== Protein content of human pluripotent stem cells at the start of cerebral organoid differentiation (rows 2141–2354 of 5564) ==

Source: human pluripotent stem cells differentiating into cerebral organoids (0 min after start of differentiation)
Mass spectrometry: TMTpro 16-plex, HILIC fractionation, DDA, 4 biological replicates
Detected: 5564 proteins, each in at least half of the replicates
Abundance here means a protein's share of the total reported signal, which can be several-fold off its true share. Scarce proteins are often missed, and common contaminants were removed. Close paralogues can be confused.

SERPINB1 Leukocyte elastase inhibitor [P30740]; 110 ppm
THYN1 Thymocyte nuclear protein 1 [Q9P016]; 110 ppm
RNF214 RING finger protein 214 [Q8ND24]; 110 ppm
USP28 Ubiquitin carboxyl-terminal hydrolase 28 [Q96RU2]; 110 ppm
MOB1A/MOB1B MOB kinase activator 1A [Q9H8S9]; 110 ppm
HLTF Helicase-like transcription factor [Q14527]; 110 ppm
GABARAPL2 Gamma-aminobutyric acid receptor-associated protein-like 2 [P60520]; 110 ppm
AK1 Adenylate kinase isoenzyme 1 [P00568]; 110 ppm
NAPG Gamma-soluble NSF attachment protein [Q99747]; 110 ppm
RBBP6 E3 ubiquitin-protein ligase RBBP6 [Q7Z6E9]; 110 ppm
ATOX1 Copper transport protein ATOX1 [O00244]; 110 ppm
UNG Uracil-DNA glycosylase [P13051]; 110 ppm
NIT2 Omega-amidase NIT2 [Q9NQR4]; 110 ppm
ACP2 Lysosomal acid phosphatase [P11117]; 110 ppm
TRMT6 tRNA (adenine(58)-N(1))-methyltransferase non-catalytic subunit TRM6 [Q9UJA5]; 100 ppm
MAGT1 Dolichyl-diphosphooligosaccharide--protein glycosyltransferase subunit MAGT1 [Q9H0U3]; 100 ppm
SCYL2 SCY1-like protein 2 [Q6P3W7]; 100 ppm
CTNNBL1 Beta-catenin-like protein 1 [Q8WYA6]; 100 ppm
POLR1A DNA-directed RNA polymerase I subunit RPA1 [O95602]; 100 ppm
MYO18A Unconventional myosin-XVIIIa [Q92614]; 100 ppm
LACTB2 Endoribonuclease LACTB2 [Q53H82]; 100 ppm
YBX3 Y-box-binding protein 3 [P16989]; 100 ppm
PELO Protein pelota homolog [Q9BRX2]; 100 ppm
UPF3B Regulator of nonsense transcripts 3B [Q9BZI7]; 100 ppm
RDH11 Retinol dehydrogenase 11 [Q8TC12]; 100 ppm
NXN Nucleoredoxin [Q6DKJ4]; 100 ppm
RAB9A Ras-related protein Rab-9A [P51151]; 100 ppm
ILVBL 2-hydroxyacyl-CoA lyase 2 [A1L0T0]; 100 ppm
THOC5 THO complex subunit 5 [Q13769]; 100 ppm
CHMP2B Charged multivesicular body protein 2b [Q9UQN3]; 100 ppm
LSM12 Protein LSM12 [Q3MHD2]; 100 ppm
TOMM22 Mitochondrial import receptor subunit TOM22 homolog [Q9NS69]; 100 ppm
GOLPH3 Golgi phosphoprotein 3 [Q9H4A6]; 100 ppm
BAZ2A Bromodomain adjacent to zinc finger domain protein 2A [Q9UIF9]; 100 ppm
RBM22 Pre-mRNA-splicing factor RBM22 [Q9NW64]; 100 ppm
HSPA13 Heat shock 70 kDa protein 13 [P48723]; 100 ppm
NOB1 RNA-binding protein NOB1 [Q9ULX3]; 100 ppm
NDUFS7 NADH dehydrogenase [ubiquinone] iron-sulfur protein 7, mitochondrial [O75251]; 100 ppm
UBE2E3 Ubiquitin-conjugating enzyme E2 E3 [Q969T4]; 100 ppm
DIAPH2 Protein diaphanous homolog 2 [O60879]; 100 ppm
CGNL1 Cingulin-like protein 1 [Q0VF96]; 100 ppm
HSPA2 Heat shock-related 70 kDa protein 2 [P54652]; 100 ppm
GABPA GA-binding protein alpha chain [Q06546]; 100 ppm
ATP5PF ATP synthase peripheral stalk subunit F6, mitochondrial [P18859]; 100 ppm
CDK4 Cyclin-dependent kinase 4 [P11802]; 100 ppm
EMC2 ER membrane protein complex subunit 2 [Q15006]; 100 ppm
PRKAR2A cAMP-dependent protein kinase type II-alpha regulatory subunit [P13861]; 100 ppm
AGRN Agrin [O00468]; 100 ppm
MEAF6 Chromatin modification-related protein MEAF6 [Q9HAF1]; 100 ppm
CWC15 Spliceosome-associated protein CWC15 homolog [Q9P013]; 100 ppm
SNCG Gamma-synuclein [O76070]; 100 ppm
PCF11 Pre-mRNA cleavage complex 2 protein Pcf11 [O94913]; 100 ppm
ANO10 Anoctamin-10 [Q9NW15]; 100 ppm
GALNT1 Polypeptide N-acetylgalactosaminyltransferase 1 [Q10472]; 100 ppm
ACAD9 Complex I assembly factor ACAD9, mitochondrial [Q9H845]; 100 ppm
ACBD7 Acyl-CoA-binding domain-containing protein 7 [Q8N6N7]; 100 ppm
NOC3L Nucleolar complex protein 3 homolog [Q8WTT2]; 100 ppm
GLUL Glutamine synthetase [P15104]; 100 ppm
QRICH1 Transcriptional regulator QRICH1 [Q2TAL8]; 100 ppm
SMARCB1 SWI/SNF-related matrix-associated actin-dependent regulator of chromatin subfamily B member 1 [Q12824]; 100 ppm
PTRH2 Peptidyl-tRNA hydrolase 2, mitochondrial [Q9Y3E5]; 100 ppm
EPN1 Epsin-1 [Q9Y6I3]; 100 ppm
TRA2A Transformer-2 protein homolog alpha [Q13595]; 100 ppm
RABL3 Rab-like protein 3 [Q5HYI8]; 100 ppm
EXOSC8 Exosome complex component RRP43 [Q96B26]; 100 ppm
DNAAF5 Dynein axonemal assembly factor 5 [Q86Y56]; 100 ppm
MRPL23 Large ribosomal subunit protein uL23m [Q16540]; 100 ppm
GYS1 Glycogen [starch] synthase, muscle [P13807]; 100 ppm
ARHGEF1 Rho guanine nucleotide exchange factor 1 [Q92888]; 100 ppm
IFT25 Intraflagellar transport protein 25 homolog [Q9Y547]; 100 ppm
PGRMC2 Membrane-associated progesterone receptor component 2 [O15173]; 100 ppm
CFAP298 Cilia- and flagella-associated protein 298 [P57076]; 100 ppm
CYB5A Cytochrome b5 [P00167]; 100 ppm
PSMB4 Proteasome subunit beta type-4 [P28070]; 100 ppm
BCR Breakpoint cluster region protein [P11274]; 100 ppm
BAG2 BAG family molecular chaperone regulator 2 [O95816]; 100 ppm
MAP1S Microtubule-associated protein 1S [Q66K74]; 100 ppm
NELFCD Negative elongation factor C/D [Q8IXH7]; 100 ppm
SMC6 Structural maintenance of chromosomes protein 6 [Q96SB8]; 100 ppm
NAGK N-acetyl-D-glucosamine kinase [Q9UJ70]; 100 ppm
ABCF3 ATP-binding cassette sub-family F member 3 [Q9NUQ8]; 100 ppm
NTPCR Cancer-related nucleoside-triphosphatase [Q9BSD7]; 100 ppm
TARDBP TAR DNA-binding protein 43 [Q13148]; 100 ppm
DLG1 Disks large homolog 1 [Q12959]; 100 ppm
CRK Adapter molecule crk [P46108]; 100 ppm
RIC8A Chaperone Ric-8A [Q9NPQ8]; 100 ppm
ARL2 ADP-ribosylation factor-like protein 2 [P36404]; 100 ppm
TBCC Tubulin-specific chaperone C [Q15814]; 100 ppm
HNRNPF Heterogeneous nuclear ribonucleoprotein F [P52597]; 100 ppm
ADRM1 Proteasomal ubiquitin receptor ADRM1 [Q16186]; 100 ppm
PFDN2 Prefoldin subunit 2 [Q9UHV9]; 100 ppm
MFN2 Mitofusin-2 [O95140]; 100 ppm
GOSR1 Golgi SNAP receptor complex member 1 [O95249]; 100 ppm
MDK Midkine [P21741]; 100 ppm
UPF2 Regulator of nonsense transcripts 2 [Q9HAU5]; 100 ppm
PXDN Peroxidasin homolog [Q92626]; 100 ppm
TARS2 Threonine--tRNA ligase, mitochondrial [Q9BW92]; 100 ppm
DNAJC3 DnaJ homolog subfamily C member 3 [Q13217]; 100 ppm
TMEM97 Sigma intracellular receptor 2 [Q5BJF2]; 100 ppm
WIZ Protein Wiz [O95785]; 100 ppm
NUDT9 ADP-ribose pyrophosphatase, mitochondrial [Q9BW91]; 100 ppm
WDR26 WD repeat-containing protein 26 [Q9H7D7]; 99 ppm
PAIP1 Polyadenylate-binding protein-interacting protein 1 [Q9H074]; 99 ppm
EXOC1 Exocyst complex component 1 [Q9NV70]; 99 ppm
CPOX Oxygen-dependent coproporphyrinogen-III oxidase, mitochondrial [P36551]; 99 ppm
NUFIP2 FMR1-interacting protein NUFIP2 [Q7Z417]; 99 ppm
TLN2 Talin-2 [Q9Y4G6]; 99 ppm
RAB8A Ras-related protein Rab-8A [P61006]; 99 ppm
SEH1L Nucleoporin SEH1 [Q96EE3]; 99 ppm
ISOC1 Isochorismatase domain-containing protein 1 [Q96CN7]; 99 ppm
KIF23 Kinesin-like protein KIF23 [Q02241]; 99 ppm
RTN1 Reticulon-1 [Q16799]; 99 ppm
MAIP1 m-AAA protease-interacting protein 1, mitochondrial [Q8WWC4]; 99 ppm
HTT Huntingtin [P42858]; 99 ppm
CLASP2 CLIP-associating protein 2 [O75122]; 99 ppm
MRPS15 Small ribosomal subunit protein uS15m [P82914]; 99 ppm
ATP13A1 Endoplasmic reticulum transmembrane helix translocase [Q9HD20]; 99 ppm
CALB1 Calbindin [P05937]; 99 ppm
NOP16 Nucleolar protein 16 [Q9Y3C1]; 98 ppm
ATM Serine-protein kinase ATM [Q13315]; 98 ppm
AIMP2 Aminoacyl tRNA synthase complex-interacting multifunctional protein 2 [Q13155]; 98 ppm
HERC4 Probable E3 ubiquitin-protein ligase HERC4 [Q5GLZ8]; 98 ppm
PRODH Proline dehydrogenase 1, mitochondrial [O43272]; 98 ppm
TECR Very-long-chain enoyl-CoA reductase [Q9NZ01]; 98 ppm
EHMT1 Histone-lysine N-methyltransferase EHMT1 [Q9H9B1]; 98 ppm
PRTG Protogenin [Q2VWP7]; 98 ppm
DAZAP1 DAZ-associated protein 1 [Q96EP5]; 98 ppm
ATXN2 Ataxin-2 [A0A2R8YDM9]; 98 ppm
UBE2Z Ubiquitin-conjugating enzyme E2 Z [Q9H832]; 97 ppm
NUF2 Kinetochore protein Nuf2 [Q9BZD4]; 97 ppm
YKT6 Synaptobrevin homolog YKT6 [O15498]; 97 ppm
UFM1 Ubiquitin-fold modifier 1 [P61960]; 97 ppm
PAIP2 Polyadenylate-binding protein-interacting protein 2 [Q9BPZ3]; 97 ppm
PCMT1 Protein-L-isoaspartate(D-aspartate) O-methyltransferase [P22061]; 97 ppm
UFC1 Ubiquitin-fold modifier-conjugating enzyme 1 [Q9Y3C8]; 97 ppm
PPME1 Protein phosphatase methylesterase 1 [Q9Y570]; 97 ppm
RAP2B Ras-related protein Rap-2b [P61225]; 97 ppm
GORASP2 Golgi reassembly-stacking protein 2 [Q9H8Y8]; 97 ppm
PICALM Phosphatidylinositol-binding clathrin assembly protein [Q13492]; 97 ppm
MAPK1 Mitogen-activated protein kinase 1 [P28482]; 96 ppm
FAF2 FAS-associated factor 2 [Q96CS3]; 96 ppm
NDUFS8 NADH dehydrogenase [ubiquinone] iron-sulfur protein 8, mitochondrial [O00217]; 96 ppm
OCRL Inositol polyphosphate 5-phosphatase OCRL [Q01968]; 96 ppm
CSNK1A1 Casein kinase I isoform alpha [P48729]; 96 ppm
GJA1 Gap junction alpha-1 protein [P17302]; 96 ppm
EHMT2 [histone H3]-lysine(9) N-methyltransferase [A0A0G2JIS2]; 96 ppm
SKIC2 Superkiller complex protein 2 [Q15477]; 96 ppm
CHMP2A Charged multivesicular body protein 2a [O43633]; 96 ppm
SNU13 NHP2-like protein 1 [P55769]; 96 ppm
TCF7L1 Transcription factor 7-like 1 [Q9HCS4]; 95 ppm
RAB34 Ras-related protein Rab-34 [Q9BZG1]; 95 ppm
MTOR Serine/threonine-protein kinase mTOR [P42345]; 95 ppm
YTHDF1 YTH domain-containing family protein 1 [Q9BYJ9]; 95 ppm
TRAPPC3 Trafficking protein particle complex subunit 3 [O43617]; 95 ppm
TSFM Elongation factor Ts, mitochondrial [P43897]; 95 ppm
SLX9 Ribosome biogenesis protein SLX9 homolog [Q9NSI2]; 95 ppm
RBPMS2 RNA-binding protein with multiple splicing 2 [Q6ZRY4]; 95 ppm
RUFY1 RUN and FYVE domain-containing protein 1 [Q96T51]; 95 ppm
FHL2 Four and a half LIM domains protein 2 [Q14192]; 95 ppm
PBXIP1 Pre-B-cell leukemia transcription factor-interacting protein 1 [Q96AQ6]; 95 ppm
CSK Tyrosine-protein kinase CSK [P41240]; 95 ppm
SH3GLB1 Endophilin-B1 [Q9Y371]; 95 ppm
STX7 Syntaxin-7 [O15400]; 95 ppm
SRSF2 Serine/arginine-rich splicing factor 2 [Q01130]; 95 ppm
IMP3 U3 small nucleolar ribonucleoprotein protein IMP3 [Q9NV31]; 94 ppm
RPE Ribulose-phosphate 3-epimerase [Q96AT9]; 94 ppm
RBM6 RNA-binding protein 6 [P78332]; 94 ppm
SETDB1 Histone-lysine N-methyltransferase SETDB1 [Q15047]; 94 ppm
TOR1AIP1 Torsin-1A-interacting protein 1 [Q5JTV8]; 94 ppm
MRPL47 Large ribosomal subunit protein uL29m [Q9HD33]; 94 ppm
DTD1 D-aminoacyl-tRNA deacylase 1 [Q8TEA8]; 94 ppm
PAK1IP1 p21-activated protein kinase-interacting protein 1 [Q9NWT1]; 94 ppm
NLGN4X/NLGN4Y Neuroligin-4, X-linked [Q8N0W4]; 94 ppm
BOD1L1 Biorientation of chromosomes in cell division protein 1-like 1 [Q8NFC6]; 94 ppm
GET3 ATPase GET3 [O43681]; 94 ppm
RTCA RNA 3'-terminal phosphate cyclase [O00442]; 94 ppm
SEC24D Protein transport protein Sec24D [O94855]; 94 ppm
L2HGDH L-2-hydroxyglutarate dehydrogenase, mitochondrial [Q9H9P8]; 94 ppm
CRTAP Cartilage-associated protein [O75718]; 94 ppm
ANAPC1 Anaphase-promoting complex subunit 1 [Q9H1A4]; 94 ppm
BAX Apoptosis regulator BAX [Q07812]; 94 ppm
NAA35 N-alpha-acetyltransferase 35, NatC auxiliary subunit [Q5VZE5]; 94 ppm
FADS1 Acyl-CoA (8-3)-desaturase [O60427]; 93 ppm
ATP1B1 Sodium/potassium-transporting ATPase subunit beta-1 [P05026]; 93 ppm
SPG7 Mitochondrial inner membrane m-AAA protease component paraplegin [Q9UQ90]; 93 ppm
MAGI1 Membrane-associated guanylate kinase, WW and PDZ domain-containing protein 1 [Q96QZ7]; 93 ppm
MRPS23 Small ribosomal subunit protein mS23 [Q9Y3D9]; 93 ppm
DDX52 Probable ATP-dependent RNA helicase DDX52 [Q9Y2R4]; 93 ppm
NOL9 Polynucleotide 5'-hydroxyl-kinase NOL9 [Q5SY16]; 93 ppm
RPA3 Replication protein A 14 kDa subunit [P35244]; 93 ppm
ANXA3 Annexin A3 [P12429]; 93 ppm
SUDS3 Sin3 histone deacetylase corepressor complex component SDS3 [Q9H7L9]; 93 ppm
NAA25 N-alpha-acetyltransferase 25, NatB auxiliary subunit [Q14CX7]; 93 ppm
EIF4E2 Eukaryotic translation initiation factor 4E type 2 [O60573]; 92 ppm
GRWD1 Glutamate-rich WD repeat-containing protein 1 [Q9BQ67]; 92 ppm
NAV1 Neuron navigator 1 [Q8NEY1]; 92 ppm
SYN1 Synapsin-1 [P17600]; 92 ppm
DR1 Protein Dr1 [Q01658]; 92 ppm
NME7 Nucleoside diphosphate kinase homolog 7 [Q9Y5B8]; 92 ppm
ZYX Zyxin [Q15942]; 92 ppm
MRPS25 Small ribosomal subunit protein mS25 [P82663]; 92 ppm
ATG5 Autophagy protein 5 [Q9H1Y0]; 92 ppm
SPECC1 Cytospin-B [Q5M775]; 92 ppm
POLR2G DNA-directed RNA polymerase II subunit RPB7 [P62487]; 92 ppm
ANXA4 Annexin A4 [P09525]; 92 ppm
DICER1 Endoribonuclease Dicer [Q9UPY3]; 92 ppm
DPH5 Diphthine methyl ester synthase [Q9H2P9]; 92 ppm
HCCS Holocytochrome c-type synthase [P53701]; 92 ppm
FECH Ferrochelatase, mitochondrial [P22830]; 92 ppm
OARD1 ADP-ribose glycohydrolase OARD1 [Q9Y530]; 91 ppm
UCK2 Uridine-cytidine kinase 2 [Q9BZX2]; 91 ppm
HMBS Porphobilinogen deaminase [P08397]; 91 ppm
MPST 3-mercaptopyruvate sulfurtransferase [P25325]; 91 ppm
GINS4 DNA replication complex GINS protein SLD5 [Q9BRT9]; 91 ppm